Title: 3',5'-cyclic-AMP phosphodiesterase 4A (PDE4A), Homo sapiens [P27815]

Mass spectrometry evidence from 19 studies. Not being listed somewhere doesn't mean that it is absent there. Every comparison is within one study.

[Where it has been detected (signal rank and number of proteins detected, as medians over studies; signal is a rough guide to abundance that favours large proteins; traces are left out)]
Ramos cells	#3400 of 6600 (1 study)
temporal cortex	#3100 of 5300 (1 study)
lymphoma cell lines	#4500 of 9100 (1 study)
white matter	#4000 of 6900 (1 study)
prefrontal cortex	#5100 of 8500 (1 study)
hippocampal graft (Homo sapiens with Mus musculus)	#4800 of 7600 (1 study)
MD55A3 cells	#5000 of 7700 (1 study)
NCI-H929 cells	#5500 of 8500 (1 study)
HCT116 cells	#6000 of 9700 (2 studies, 5200 to 6700)
JJN-3 cells	#5800 of 8400 (1 study)

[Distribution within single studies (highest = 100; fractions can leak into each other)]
pleura cancer cell lines 100, bone cancer cell lines 85, soft tissue cancer cell lines 70, skin cancer cell lines 69, down to endometrium cancer cell lines 22
KOPN-8 cells 100, TALL-104 cells 98, NALL-1 cells 87, CCRF-HSB-2 cells 79, down to MOLT-13 cells 14

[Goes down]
human A375 melanoma cells; riboflavin-deficient vs 1 µM riboflavin medium, 96 h: 1.6x (n=5)
cultured human cells; covalent PIN1 inhibitor CL41 vs DMSO: 1.4x (n=2)
early-stage non-small cell lung cancer tumours; large cell neuroendocrine carcinoma vs adenocarcinoma: 1.5x (n=10)
IL-2 expanded human MAIT cells isolated from blood and cultured; stimulation (anti-CD3/CD28, IL-12, IL-18, 18 h) vs IL-2 only: 1.6x (n=4)
human MD55A3 melanoma cells; IFNγ (250 U/ml, 48 h) vs untreated: quantified only in Untreated (n=2)
post-mortem middle temporal lobe grey matter from human donors; early-onset Alzheimer's disease vs age-matched cognitively unimpaired younger controls: 1.5x (n=11)
PMA-differentiated human THP-1 macrophages; MVA infection (12 h) vs mock-infected (12 h): 1.3x (n=2)

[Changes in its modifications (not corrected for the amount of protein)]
S13 phosphorylation (P27815): human ML-1 cells; 10% serum (10 min) vs untreated: 2.4x lower (n=4)
S152 phosphorylation (P27815): human BL-2 Burkitt lymphoma cells; 30 min anti-IgM stimulation vs unstimulated, both with DMSO solvent: 1.8x lower (n=2)